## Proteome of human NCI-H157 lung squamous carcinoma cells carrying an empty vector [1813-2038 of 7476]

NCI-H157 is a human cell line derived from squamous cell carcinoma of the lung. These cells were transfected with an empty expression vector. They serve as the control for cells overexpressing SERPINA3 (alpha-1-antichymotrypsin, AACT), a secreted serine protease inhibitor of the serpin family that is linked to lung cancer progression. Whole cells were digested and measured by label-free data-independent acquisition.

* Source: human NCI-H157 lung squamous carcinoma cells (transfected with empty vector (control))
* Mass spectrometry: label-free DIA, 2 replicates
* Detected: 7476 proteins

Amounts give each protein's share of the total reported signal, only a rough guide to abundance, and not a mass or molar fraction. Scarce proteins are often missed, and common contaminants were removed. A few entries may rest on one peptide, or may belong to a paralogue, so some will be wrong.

* DYNC1LI1	70 ppm
* OTULIN	70 ppm
* PLCG1	70 ppm
* PUS7	70 ppm
* TOP2B	70 ppm
* TM9SF3	70 ppm
* LSM12	70 ppm
* GLYR1	70 ppm
* SRPK1	70 ppm
* UBL5	70 ppm
* CRKL	70 ppm
* TPD52	70 ppm
* SMNDC1	69 ppm
* IGF2BP3	69 ppm
* ATP6V1B2	69 ppm
* PBK	69 ppm
* SAFB	69 ppm
* UROD	69 ppm
* SRP54	69 ppm
* CSNK1A1	69 ppm
* PCF11	69 ppm
* BCAS2	69 ppm
* DTD1	69 ppm
* PHPT1	69 ppm
* TMED2	69 ppm
* TRIR	69 ppm
* PLPP2	69 ppm
* RPRD1B	69 ppm
* DDX56	69 ppm
* DCUN1D5	69 ppm
* ENOPH1	69 ppm
* DIP2B	69 ppm
* CTNNBL1	68 ppm
* ILK	68 ppm
* CTPS2	68 ppm
* POLR1D	68 ppm
* PSMD10	68 ppm
* SNX1	68 ppm
* DNAJA3	68 ppm
* NUDT4	68 ppm
* RBM26	68 ppm
* NCEH1	68 ppm
* PPP2R1B	68 ppm
* RPL39	67 ppm
* CSNK2A1	67 ppm
* MUC13	67 ppm
* ADGRE5	67 ppm
* NDRG3	67 ppm
* NCSTN	67 ppm
* HP1BP3	67 ppm
* NUP214	67 ppm
* CFAP20	67 ppm
* UBTD2	67 ppm
* RIN1	67 ppm
* CD46	67 ppm
* PDS5A	67 ppm
* WBP2	67 ppm
* NADK2	67 ppm
* MYO1C	67 ppm
* BYSL	67 ppm
* RAP2C	67 ppm
* PTGES2	67 ppm
* MRPS2	67 ppm
* NAXE	67 ppm
* PWP2	67 ppm
* HINT2	67 ppm
* AAAS	67 ppm
* CYP51A1	67 ppm
* DNM2	67 ppm
* ARF5	66 ppm
* TOE1	66 ppm
* NIP7	66 ppm
* DPM1	66 ppm
* OGFOD1	66 ppm
* HIKESHI	66 ppm
* CISD2	66 ppm
* GOLGA2	66 ppm
* AAMP	66 ppm
* TMEM97	66 ppm
* RPA3	66 ppm
* NCLN	66 ppm
* KIF2A	66 ppm
* MND1	66 ppm
* DHX16	65 ppm
* ALDH1B1	65 ppm
* MTARC1	65 ppm
* ROCK2	65 ppm
* TBCB	65 ppm
* ARPC1A	65 ppm
* GSDME	65 ppm
* RAB9A	65 ppm
* GNG12	65 ppm
* SPOUT1	65 ppm
* FHL3	65 ppm
* DBNL	65 ppm
* LRRC40	65 ppm
* SON	65 ppm
* SAMM50	65 ppm
* ISOC1	65 ppm
* IRF2BP2	65 ppm
* PPP3R1	65 ppm
* VPS4A	65 ppm
* CLIC4	65 ppm
* RECQL5	65 ppm
* NDUFB1	65 ppm
* PDXDC1	65 ppm
* FRG1	65 ppm
* ARHGAP40	65 ppm
* MRPS18B	65 ppm
* CARM1	64 ppm
* PMPCA	64 ppm
* UBR2	64 ppm
* TBC1D13	64 ppm
* RGS10	64 ppm
* TMUB1	64 ppm
* WDR36	64 ppm
* DBN1	64 ppm
* RMDN3	64 ppm
* CWC15	64 ppm
* PFDN5	64 ppm
* CD2AP	64 ppm
* RNF2	64 ppm
* MRPS15	64 ppm
* GNB1	64 ppm
* INPPL1	64 ppm
* GCC1	64 ppm
* RNASEH2A	64 ppm
* OTUB1	64 ppm
* UBTF	64 ppm
* MRPL17	64 ppm
* EIF4A2	64 ppm
* OSBPL9	63 ppm
* RAD50	63 ppm
* ATP2B1	63 ppm
* ZC3H15	63 ppm
* RPL7L1	63 ppm
* VPS25	63 ppm
* TPP2	63 ppm
* MRM3	63 ppm
* HUWE1	63 ppm
* FDX1	63 ppm
* CRYBG1	63 ppm
* GALNT1	63 ppm
* TRIM47	63 ppm
* UBE2S	63 ppm
* SAP30BP	63 ppm
* UTP4	63 ppm
* CELF1	63 ppm
* PREB	62 ppm
* TMEM263	62 ppm
* MPDU1	62 ppm
* RAB3GAP2	62 ppm
* GOT1	62 ppm
* MPST	62 ppm
* TRIM16	62 ppm
* WDR73	62 ppm
* THUMPD1	62 ppm
* UBLCP1	62 ppm
* CLPB	62 ppm
* SDHB	62 ppm
* CMC2	62 ppm
* GNS	62 ppm
* NAGK	62 ppm
* DNM3	62 ppm
* HSDL2	62 ppm
* XRN2	62 ppm
* RPS29	62 ppm
* PAWR	62 ppm
* SDF2L1	62 ppm
* NOP16	61 ppm
* PDCL3	61 ppm
* DIDO1	61 ppm
* TIMM50	61 ppm
* CIAO1	61 ppm
* PAM16	61 ppm
* OGT	61 ppm
* PPP6C	61 ppm
* C1D	61 ppm
* MFF	61 ppm
* MRPL53	61 ppm
* NDUFV1	61 ppm
* NCAPD2	61 ppm
* UBE2A	61 ppm
* BUD23	61 ppm
* TGM2	61 ppm
* PELO	61 ppm
* DUSP3	61 ppm
* DHRS7	61 ppm
* SERPINB6	61 ppm
* ALG5	61 ppm
* VAPB	61 ppm
* FLOT1	60 ppm
* MRPL18	60 ppm
* GOLIM4	60 ppm
* MAP1LC3B2	60 ppm
* MFAP1	60 ppm
* SERINC1	60 ppm
* RABIF	60 ppm
* ITGA2	60 ppm
* COA7	60 ppm
* CZIB	60 ppm
* TMED7	60 ppm
* NFS1	60 ppm
* CXADR	60 ppm
* GCDH	60 ppm
* SRRM1	60 ppm
* TSC22D1	60 ppm
* MRPL24	60 ppm
* PTRHD1	60 ppm
* POLR2D	60 ppm
* SH3BGRL	60 ppm
* NCOA5	60 ppm
* DHX36	60 ppm
* TRAPPC3	59 ppm
* ATAD1	59 ppm
* STARD7	59 ppm
* CNOT10	59 ppm
* UTP20	59 ppm
* GIGYF2	59 ppm
* BID	59 ppm
* EXOSC8	59 ppm
* RBMS1	59 ppm
* PIR	59 ppm
* NELFB	59 ppm
* BLOC1S4	59 ppm
* MYO1B	59 ppm